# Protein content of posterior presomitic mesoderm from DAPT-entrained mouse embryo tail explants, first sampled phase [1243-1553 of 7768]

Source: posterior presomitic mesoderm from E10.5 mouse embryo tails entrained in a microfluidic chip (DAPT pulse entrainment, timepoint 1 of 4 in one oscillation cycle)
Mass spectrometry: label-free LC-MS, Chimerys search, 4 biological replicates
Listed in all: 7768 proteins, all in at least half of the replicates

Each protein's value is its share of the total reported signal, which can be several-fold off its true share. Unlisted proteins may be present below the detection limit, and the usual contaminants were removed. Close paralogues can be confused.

| rank | gene | protein | abundance (ppm) |
| --- | --- | --- | --- |
| 1243 | Rbm26 | RNA-binding protein 26 | 110 |
| 1244 | Vbp1 | Prefoldin subunit 3 | 110 |
| 1245 | Rpa2 | Replication protein A 32 kDa subunit | 110 |
| 1246 | Acad11 | Acyl-CoA dehydrogenase family member 11 | 110 |
| 1247 | Epb41 | Protein 4.1 | 110 |
| 1248 | Timm50 | Mitochondrial import inner membrane translocase subunit TIM50 | 110 |
| 1249 | Usp10 | Ubiquitin carboxyl-terminal hydrolase 10 | 110 |
| 1250 | Mccc1 | Methylcrotonoyl-CoA carboxylase subunit alpha, mitochondrial | 110 |
| 1251 | Ap2a2 | MKIAA0899 protein | 110 |
| 1252 | Gfm1 | Elongation factor G, mitochondrial | 110 |
| 1253 | Atp2b1 | Plasma membrane calcium-transporting ATPase 1 | 110 |
| 1254 | Wiz | Protein Wiz | 110 |
| 1255 | Tma7 | Translation machinery-associated protein 7 | 110 |
| 1256 | Gsk3b | Glycogen synthase kinase-3 beta | 110 |
| 1257 | Ndufv1 | NADH dehydrogenase [ubiquinone] flavoprotein 1, mitochondrial | 110 |
| 1258 | Rnf40 | E3 ubiquitin-protein ligase BRE1B | 110 |
| 1259 | Dnajc2 | DnaJ homolog subfamily C member 2 | 110 |
| 1260 | Sf3a2 | Splicing factor 3A subunit 2 | 110 |
| 1261 | Pum1 | Putative uncharacterized protein | 110 |
| 1262 | Tbl3 | Transducin beta-like protein 3 | 110 |
| 1263 | Ehmt2 | Histone-lysine N-methyltransferase EHMT2 | 110 |
| 1264 | Zmynd8 | Zinc finger, MYND-type-containing 8 | 110 |
| 1265 | Nit1 | Deaminated glutathione amidase | 110 |
| 1266 | Trmt1 | tRNA (guanine(26)-N(2))-dimethyltransferase | 110 |
| 1267 | Ndufs2 | NADH dehydrogenase [ubiquinone] iron-sulfur protein 2, mitochondrial | 110 |
| 1268 | Anapc1 | Anaphase promoting complex subunit 1 | 110 |
| 1269 | Gdi1 | Rab GDP dissociation inhibitor alpha | 110 |
| 1270 | Strbp | Spermatid perinuclear RNA-binding protein | 110 |
| 1271 | Glyr1 | Putative oxidoreductase GLYR1 | 110 |
| 1272 | Vasp | Vasodilator-stimulated phosphoprotein | 110 |
| 1273 | Prkra | Interferon-inducible double-stranded RNA-dependent protein kinase activator A | 110 |
| 1274 | Rab14 | RAB14 protein | 110 |
| 1275 | Rrs1 | MKIAA0112 protein | 110 |
| 1276 | Timm13 | Mitochondrial import inner membrane translocase subunit Tim13 | 110 |
| 1277 | Fbn2 | Fibrillin-2 | 110 |
| 1278 | Srsf5 | MCG7614, isoform CRA_c | 110 |
| 1279 | Ppme1 | Protein phosphatase methylesterase 1 | 110 |
| 1280 | Pdgfra | Platelet-derived growth factor receptor alpha | 110 |
| 1281 | Cenpf | Centromere protein F | 110 |
| 1282 | Dhx30 | ATP-dependent RNA helicase DHX30 | 110 |
| 1283 | Pmpca | Mitochondrial-processing peptidase subunit alpha | 110 |
| 1284 | Cyb5a | Cytochrome b-5, isoform CRA_d | 100 |
| 1285 | Eif3k | Eukaryotic translation initiation factor 3 subunit K | 100 |
| 1286 | Nup54 | Nuclear pore complex protein Nup54 | 100 |
| 1287 | Gtf3c1 | General transcription factor 3C polypeptide 1 | 100 |
| 1288 | Sucla2 | Succinate-CoA ligase subunit beta | 100 |
| 1289 | Cpsf3 | Putative uncharacterized protein | 100 |
| 1290 | Rnmt | mRNA cap guanine-N(7) methyltransferase | 100 |
| 1291 | Zmym2 | Zinc finger MYM-type protein 2 | 100 |
| 1292 | Nherf1 | Na(+)/H(+) exchange regulatory cofactor NHE-RF1 | 100 |
| 1293 | Sec23ip | SEC23-interacting protein | 100 |
| 1294 | Scaf1 | Splicing factor, arginine/serine-rich 19 | 100 |
| 1295 | Cul2 | MKIAA4106 protein | 100 |
| 1296 | Sfr1 | Swi5-dependent recombination DNA repair protein 1 homolog | 100 |
| 1297 | Lypla2 | Acyl-protein thioesterase 2 | 100 |
| 1298 | Arid3a | AT-rich interactive domain-containing protein 3A | 100 |
| 1299 | Cd2ap | CD2-associated protein | 100 |
| 1300 | Tsnax | Translin-associated protein X | 100 |
| 1301 | Pycr3 | Pyrroline-5-carboxylate reductase 3 | 100 |
| 1302 | Irf2bp1 | Interferon regulatory factor 2-binding protein 1 | 100 |
| 1303 | Sf3b6 | Splicing factor 3B subunit 6 | 100 |
| 1304 | Pum2 | Pumilio homolog 2 | 100 |
| 1305 | Tmed7 | Transmembrane p24-trafficking protein 7 | 100 |
| 1306 | Oxsr1 | Serine/threonine-protein kinase OSR1 | 100 |
| 1307 | Eml4 | Echinoderm microtubule-associated protein-like 4 | 100 |
| 1308 | Cdc16 | CDC16 cell division cycle 16 homolog (S. cerevisiae), isoform CRA_e | 100 |
| 1309 | Cdk2 | Cyclin-dependent kinase 2 | 100 |
| 1310 | Hspa14 | Heat shock 70 kDa protein 14 | 100 |
| 1311 | Pum3 | Pumilio homolog 3 | 100 |
| 1312 | Ctsd | Putative uncharacterized protein | 100 |
| 1313 | Zfp326 | Zinc finger protein 326 | 100 |
| 1314 | Cpsf2 | Cleavage and polyadenylation specificity factor subunit 2 | 100 |
| 1315 | Clta | Clathrin light chain | 100 |
| 1316 | Ap3b1 | AP-3 complex subunit beta-1 | 100 |
| 1317 | Pcm1 | Pericentriolar material 1 | 100 |
| 1318 | Sfxn1 | Sideroflexin-1 | 100 |
| 1319 | Zmym4 | Zinc finger MYM-type protein 4 | 100 |
| 1320 | Ecpas | Proteasome adapter and scaffold protein ECM29 | 100 |
| 1321 | Golgb1 | Golgi autoantigen, golgin subfamily b, macrogolgin 1 | 100 |
| 1322 | Nup85 | Nuclear pore complex protein Nup85 | 100 |
| 1323 | Hnrnph3 | Heterogeneous nuclear ribonucleoprotein H3 | 100 |
| 1324 | Rnf213 | E3 ubiquitin-protein ligase RNF213 | 100 |
| 1325 | Erp29 | Endoplasmic reticulum resident protein 29 | 100 |
| 1326 | Scp2 | Sterol carrier protein 2 | 100 |
| 1327 | Rbm10 | RNA-binding protein 10 | 100 |
| 1328 | Metap1 | Methionine aminopeptidase 1 | 100 |
| 1329 | Gpx1 | Glutathione peroxidase 1 | 100 |
| 1330 | Dlg1 | Disks large homolog 1 | 100 |
| 1331 | Cdc73 | Parafibromin | 100 |
| 1332 | Ptpa | Serine/threonine-protein phosphatase 2A activator | 100 |
| 1333 | Birc6 | Uncharacterized protein | 100 |
| 1334 | Cdc42bpb | CDC42 binding protein kinase beta | 100 |
| 1335 | Rnf114 | E3 ubiquitin-protein ligase RNF114 | 100 |
| 1336 | Aldh9a1 | Gamma-aminobutyraldehyde dehydrogenase | 100 |
| 1337 | Vrk1 | Serine/threonine-protein kinase VRK1 | 100 |
| 1338 | Fkbp10 | Peptidyl-prolyl cis-trans isomerase FKBP10 | 100 |
| 1339 | Pdcd4 | Programmed cell death protein 4 | 99 |
| 1340 | Plcg1 | 1-phosphatidylinositol 4,5-bisphosphate phosphodiesterase gamma-1 | 99 |
| 1341 | Gmfb | Glia maturation factor beta | 99 |
| 1342 | Nob1 | NIN1/RPN12 binding protein 1 homolog (S. cerevisiae) | 99 |
| 1343 | Timm44 | Mitochondrial import inner membrane translocase subunit TIM44 | 99 |
| 1344 | Dnajc3 | DnaJ homolog subfamily C member 3 | 98 |
| 1345 | Ctr9 | RNA polymerase-associated protein CTR9 homolog | 98 |
| 1346 | Ccdc124 | Coiled-coil domain-containing protein 124 | 98 |
| 1347 | Cyfip1 | Cytoplasmic FMR1-interacting protein 1 | 97 |
| 1348 | Xpnpep1 | Putative uncharacterized protein | 97 |
| 1349 | Col18a1 | Collagen alpha-1(XVIII) chain | 97 |
| 1350 | Wdr6 | Putative uncharacterized protein | 97 |
| 1351 | Slk | Slk protein | 97 |
| 1352 | Rbm28 | RNA-binding protein 28 | 96 |
| 1353 | Atp6v1e1 | V-type proton ATPase subunit E 1 | 96 |
| 1354 | Ddi2 | Protein DDI1 homolog 2 | 96 |
| 1355 | Ddx27 | Probable ATP-dependent RNA helicase DDX27 | 96 |
| 1356 | Chd7 | Chromodomain-helicase-DNA-binding protein 7 | 96 |
| 1357 | Eif6 | Eukaryotic translation initiation factor 6 | 96 |
| 1358 | Ndufs3 | NADH dehydrogenase [ubiquinone] iron-sulfur protein 3, mitochondrial | 96 |
| 1359 | Gapvd1 | GTPase-activating protein and VPS9 domain-containing protein 1 | 96 |
| 1360 | Copg2 | Coatomer subunit gamma-2 | 96 |
| 1361 | Arpc4 | Actin-related protein 2/3 complex subunit 4 | 96 |
| 1362 | Ppp4c | Serine/threonine-protein phosphatase | 96 |
| 1363 | Uqcrh | Cytochrome b-c1 complex subunit 6, mitochondrial | 96 |
| 1364 | Gpc1 | Glypican-1 | 95 |
| 1365 | Sf3b5 | Splicing factor 3B subunit 5 | 95 |
| 1366 | Ddx18 | RNA helicase | 95 |
| 1367 | Dpf2 | Zinc finger protein ubi-d4 | 95 |
| 1368 | Npm3 | Putative uncharacterized protein | 95 |
| 1369 | Sec13 | Protein SEC13 homolog | 95 |
| 1370 | Zfr | Zinc finger RNA-binding protein | 95 |
| 1371 | Cox6b1 | Cytochrome c oxidase subunit 6B1 | 95 |
| 1372 | Eps15l1 | Epidermal growth factor receptor substrate 15-like 1 | 95 |
| 1373 | Nomo1 | BOS complex subunit NOMO1 | 95 |
| 1374 | Ppih | Peptidyl-prolyl cis-trans isomerase | 95 |
| 1375 | Drg2 | Developmentally-regulated GTP-binding protein 2 | 95 |
| 1376 | Krt7 | Keratin, type II cytoskeletal 7 | 94 |
| 1377 | Pus7 | Pseudouridylate synthase 7 homolog | 94 |
| 1378 | Wdr3 | WD repeat-containing protein 3 | 94 |
| 1379 | Rock2 | Rho-associated protein kinase | 94 |
| 1380 | Gng12 | Guanine nucleotide-binding protein subunit gamma | 94 |
| 1381 | Gmpr | GMP reductase 1 | 94 |
| 1382 | Rbm6 | RNA-binding motif protein 6 | 94 |
| 1383 | Tial1 | Nucleolysin TIAR | 94 |
| 1384 | Gatad2a | Transcriptional repressor p66 alpha | 94 |
| 1385 | Gmpr2 | GMP reductase 2 | 94 |
| 1386 | Cyc1 | Cytochrome c1, heme protein, mitochondrial | 94 |
| 1387 | Dicer1 | Endoribonuclease Dicer | 94 |
| 1388 | Ubqln2 | Ubiquilin-2 | 93 |
| 1389 | Sgpl1 | Putative uncharacterized protein | 93 |
| 1390 | Ash2l | Putative uncharacterized protein | 93 |
| 1391 | Dhx8 | Putative uncharacterized protein | 93 |
| 1392 | Adrm1 | Uncharacterized protein | 93 |
| 1393 | Rab5c | Putative uncharacterized protein | 93 |
| 1394 | Gm21992 | RNA-binding protein 14 | 93 |
| 1395 | Glul | Glutamine synthetase | 93 |
| 1396 | Wdr43 | WD repeat-containing protein 43 | 93 |
| 1397 | Thumpd1 | THUMP domain-containing protein 1 | 93 |
| 1398 | Fto | Alpha-ketoglutarate-dependent dioxygenase FTO | 93 |
| 1399 | Diaph1 | MKIAA4062 protein | 93 |
| 1400 | Psmd9 | 26S proteasome non-ATPase regulatory subunit 9 | 92 |
| 1401 | PSME2b | MCG22048, isoform CRA_c | 92 |
| 1402 | Nup160 | Nuclear pore complex protein Nup160 | 92 |
| 1403 | Ctsb | Cathepsin B | 92 |
| 1404 | Cluh | Clustered mitochondria protein homolog | 92 |
| 1405 | Map4k4 | Mitogen-activated protein kinase kinase kinase kinase 4 | 92 |
| 1406 | Lman1 | Putative uncharacterized protein | 92 |
| 1407 | Kdm5b | Lysine-specific demethylase 5B | 92 |
| 1408 | Dtymk | Thymidylate kinase | 92 |
| 1409 | Bag6 | Large proline-rich protein BAG6 | 92 |
| 1410 | Thoc2 | THO complex subunit 2 | 92 |
| 1411 | Hirip3 | HIRA-interacting protein 3 | 91 |
| 1412 | Mia3 | Transport and Golgi organization protein 1 homolog | 91 |
| 1413 | Nmt1 | Glycylpeptide N-tetradecanoyltransferase 1 | 91 |
| 1414 | Mad2l1 | MAD2 mitotic arrest deficient-like 1 (Yeast) | 91 |
| 1415 | Lsm6 | LSM6 homolog, U6 small nuclear RNA associated (S. cerevisiae) | 91 |
| 1416 | Gnas | Guanine nucleotide-binding protein G(s) subunit alpha isoforms XLas | 91 |
| 1417 | Exosc10 | Exosome complex component 10 | 91 |
| 1418 | Smyd5 | Protein-lysine N-trimethyltransferase SMYD5 | 91 |
| 1419 | Ncbp2 | Nuclear cap-binding protein subunit 2 | 91 |
| 1420 | Xpo7 | Exportin-7 | 91 |
| 1421 | Eif1ax | Eukaryotic translation initiation factor 1A, X-chromosomal | 91 |
| 1422 | Ndufa10 | NADH dehydrogenase [ubiquinone] 1 alpha subcomplex subunit 10, mitochondrial | 91 |
| 1423 | Tubg1 | Tubulin gamma chain | 90 |
| 1424 | Prpf31 | U4/U6 small nuclear ribonucleoprotein Prp31 | 90 |
| 1425 | Pgam5 | Serine/threonine-protein phosphatase PGAM5, mitochondrial | 90 |
| 1426 | Stt3a | Uncharacterized protein | 90 |
| 1427 | Gorasp2 | Golgi reassembly-stacking protein 2 | 90 |
| 1428 | Arfgap2 | ADP-ribosylation factor GTPase-activating protein 2 | 90 |
| 1429 | Mtdh | Protein LYRIC | 90 |
| 1430 | Spcs2 | Signal peptidase complex subunit 2 | 90 |
| 1431 | Pogz | Pogo transposable element with ZNF domain | 90 |
| 1432 | Brix1 | Ribosome biogenesis protein BRX1 homolog | 90 |
| 1433 | Grb2 | Putative uncharacterized protein | 90 |
| 1434 | Itga5 | Integrin alpha-5 | 90 |
| 1435 | Aacs | Acetoacetyl-CoA synthetase | 90 |
| 1436 | Lnpep | Leucyl-cystinyl aminopeptidase | 89 |
| 1437 | Wdr12 | Ribosome biogenesis protein WDR12 | 89 |
| 1438 | Bola2 | BolA-like protein 2 | 89 |
| 1439 | Ckb | Creatine kinase B-type | 89 |
| 1440 | Gpx7 | Glutathione peroxidase 7 | 89 |
| 1441 | Lsm7 | U6 snRNA-associated Sm-like protein LSm7 | 89 |
| 1442 | Chtop | Chromatin target of PRMT1 protein | 89 |
| 1443 | Ubl4a | Ubiquitin-like protein GDX | 89 |
| 1444 | Nifk | MKI67 FHA domain-interacting nucleolar phosphoprotein | 89 |
| 1445 | P3h1 | Prolyl 3-hydroxylase 1 | 89 |
| 1446 | Map1s | Microtubule-associated protein 1S | 88 |
| 1447 | Dbt | Lipoamide acyltransferase component of branched-chain alpha-keto acid dehydrogenase complex, mitochondrial | 88 |
| 1448 | Dhx29 | ATP-dependent RNA helicase DHX29 | 88 |
| 1449 | Grhpr | Glyoxylate reductase/hydroxypyruvate reductase | 88 |
| 1450 | Ppp2r5d | Protein phosphatase 2, regulatory subunit B (B56), delta isoform, isoform CRA_a | 88 |
| 1451 | Cit | Citron Rho-interacting kinase | 88 |
| 1452 | Txndc17 | Thioredoxin domain-containing protein 17 | 88 |
| 1453 | Bcas2 | Pre-mRNA-splicing factor SPF27 | 88 |
| 1454 | Rsf1 | Remodeling and spacing factor 1 | 88 |
| 1455 | Eif2b3 | Eukaryotic translation initiation factor 2B, subunit 3 | 88 |
| 1456 | Setdb1 | Histone-lysine N-methyltransferase | 87 |
| 1457 | Lig3 | DNA ligase | 87 |
| 1458 | Prr14l | Proline-rich 14-like | 87 |
| 1459 | Nisch | Nischarin | 87 |
| 1460 | Chaf1a | Chromatin assembly factor 1 subunit A | 87 |
| 1461 | Hat1 | Histone acetyltransferase type B catalytic subunit | 87 |
| 1462 | Idh3g | Isocitrate dehydrogenase [NAD] subunit gamma 1, mitochondrial | 87 |
| 1463 | Arhgap35 | Glucocorticoid receptor DNA binding factor 1 | 87 |
| 1464 | Seh1l | Nucleoporin SEH1 | 87 |
| 1465 | Limch1 | LIM and calponin homology domains-containing protein 1 | 86 |
| 1466 | Rab4a | Ras-related protein Rab-4A | 86 |
| 1467 | Arglu1 | Arginine and glutamate-rich protein 1 | 86 |
| 1468 | Erc1 | ELKS/Rab6-interacting/CAST family member 1 | 86 |
| 1469 | Oga | Protein O-GlcNAcase | 86 |
| 1470 | Hmgcl | Hydroxymethylglutaryl-CoA lyase, mitochondrial | 86 |
| 1471 | Pcmt1 | Protein-L-isoaspartate O-methyltransferase | 86 |
| 1472 | Tomm34 | Mitochondrial import receptor subunit TOM34 | 85 |
| 1473 | Tbx6 | T-box transcription factor TBX6 | 85 |
| 1474 | Slc25a11 | Putative uncharacterized protein | 85 |
| 1475 | Cstf3 | Cleavage stimulation factor subunit 3 | 85 |
| 1476 | Dnajb1 | DnaJ homolog subfamily B member 1 | 85 |
| 1477 | Zc3h4 | Zinc finger CCCH domain-containing protein 4 | 85 |
| 1478 | Cald1 | Caldesmon 1 | 85 |
| 1479 | Ppp6c | Serine/threonine-protein phosphatase 6 catalytic subunit | 85 |
| 1480 | Ube2o | (E3-independent) E2 ubiquitin-conjugating enzyme UBE2O | 85 |
| 1481 | Agps | Alkylglycerone-phosphate synthase | 85 |
| 1482 | Sec23b | Putative uncharacterized protein | 85 |
| 1483 | Las1l | Ribosomal biogenesis protein LAS1L | 84 |
| 1484 | Tnpo3 | Transportin-3 | 84 |
| 1485 | Dhrs4 | Dehydrogenase/reductase SDR family member 4 | 84 |
| 1486 | Kpna6 | Importin subunit alpha | 84 |
| 1487 | Tyms | Thymidylate synthase | 84 |
| 1488 | Bop1 | Ribosome biogenesis protein BOP1 | 84 |
| 1489 | Nucks1 | Nuclear ubiquitous casein and cyclin-dependent kinase substrate 1 | 84 |
| 1490 | Dcaf13 | DDB1- and CUL4-associated factor 13 | 84 |
| 1491 | Znf22 | Zinc finger protein 22 | 84 |
| 1492 | Gsr | Glutathione reductase, mitochondrial | 84 |
| 1493 | Papola | Putative uncharacterized protein | 84 |
| 1494 | Jup | Junction plakoglobin | 84 |
| 1495 | Wapl | Wings apart-like protein homolog | 84 |
| 1496 | Snrpf | Snrpf protein | 84 |
| 1497 | Lrpap1 | Uncharacterized protein | 84 |
| 1498 | Naa20 | N-acetyltransferase 5 (ARD1 homolog, S. cerevisiae), isoform CRA_a | 84 |
| 1499 | Dido1 | Death-inducer obliterator 1 | 83 |
| 1500 | Plin3 | Perilipin-3 | 83 |
| 1501 | Ppp1r7 | Protein phosphatase 1 regulatory subunit 7 | 83 |
| 1502 | Psmg1 | Proteasome assembly chaperone 1 | 83 |
| 1503 | Cox5a | Cytochrome c oxidase subunit 5A, mitochondrial | 83 |
| 1504 | Hibadh | 3-hydroxyisobutyrate dehydrogenase, mitochondrial | 83 |
| 1505 | Chd1 | Chromodomain-helicase-DNA-binding protein 1 | 83 |
| 1506 | Picalm | MKIAA4114 protein | 83 |
| 1507 | Smarcb1 | Putative uncharacterized protein | 83 |
| 1508 | Uchl5 | Ubiquitin carboxyl-terminal hydrolase isozyme L5 | 83 |
| 1509 | Phip | PH-interacting protein | 83 |
| 1510 | Fmr1 | Synaptic functional regulator FMR1 | 83 |
| 1511 | Wdr18 | WD repeat-containing protein 18 | 83 |
| 1512 | Stk24 | Putative uncharacterized protein | 83 |
| 1513 | Nop16 | Nucleolar protein 16 | 83 |
| 1514 | Flii | Protein flightless-1 homolog | 83 |
| 1515 | Cdh11 | Cadherin-11 | 83 |
| 1516 | Cope | Coatomer subunit epsilon | 82 |
| 1517 | Nudt10 | Diphosphoinositol polyphosphate phosphohydrolase 3-alpha | 82 |
| 1518 | Papss1 | Bifunctional 3'-phosphoadenosine 5'-phosphosulfate synthase 1 | 82 |
| 1519 | Ndufb10 | NADH dehydrogenase [ubiquinone] 1 beta subcomplex subunit 10 | 82 |
| 1520 | Rnf2 | E3 ubiquitin-protein ligase RING2 | 82 |
| 1521 | Kifc5b | Kinesin-like protein | 82 |
| 1522 | Atpif1 | ATPase inhibitor, mitochondrial | 82 |
| 1523 | Pkn2 | Serine/threonine-protein kinase N2 | 82 |
| 1524 | Prdx3 | Thioredoxin-dependent peroxide reductase, mitochondrial | 82 |
| 1525 | Pin1 | Peptidyl-prolyl cis-trans isomerase | 82 |
| 1526 | Kdm3b | Lysine-specific demethylase 3B | 81 |
| 1527 | Hnrnph2 | Heterogeneous nuclear ribonucleoprotein H2 | 81 |
| 1528 | Rbbp6 | E3 ubiquitin-protein ligase RBBP6 | 81 |
| 1529 | Rprd1b | Regulation of nuclear pre-mRNA domain-containing protein 1B | 81 |
| 1530 | Nans | N-acetylneuraminate-9-phosphate synthase | 81 |
| 1531 | Stau1 | Putative uncharacterized protein | 81 |
| 1532 | Mccc2 | Methylcrotonoyl-CoA carboxylase beta chain, mitochondrial | 81 |
| 1533 | Emc8 | ER membrane protein complex subunit 8 | 81 |
| 1534 | Nt5c2 | Cytosolic purine 5'-nucleotidase | 81 |
| 1535 | Csk | Tyrosine-protein kinase CSK | 81 |
| 1536 | Dhx38 | DEAH (Asp-Glu-Ala-His) box polypeptide 38 | 81 |
| 1537 | Sec61b | Protein transport protein Sec61 subunit beta | 81 |
| 1538 | Xab2 | Putative uncharacterized protein | 81 |
| 1539 | Crk | Adapter molecule crk | 81 |
| 1540 | Rfc5 | Putative uncharacterized protein | 80 |
| 1541 | Sympk | Symplekin | 80 |
| 1542 | Ankhd1 | Ankyrin repeat and KH domain-containing 1 | 80 |
| 1543 | Zbed5 | SCAN domain containing 3 | 80 |
| 1544 | Snrpb2 | U2 small nuclear ribonucleoprotein B'' | 80 |
| 1545 | Ncoa5 | Nuclear receptor coactivator 5 | 80 |
| 1546 | Coro2b | Coronin-2B | 80 |
| 1547 | Atp5mg | ATP synthase F(0) complex subunit g, mitochondrial | 80 |
| 1548 | Tmod3 | Putative uncharacterized protein | 80 |
| 1549 | Ube4b | Ubiquitin conjugation factor E4 B | 80 |
| 1550 | Rfc1 | Replication factor C subunit 1 | 80 |
| 1551 | aco1 | Aconitate hydratase | 80 |
| 1552 | Ist1 | IST1 homolog | 80 |
| 1553 | Skic8 | Superkiller complex protein 8 | 80 |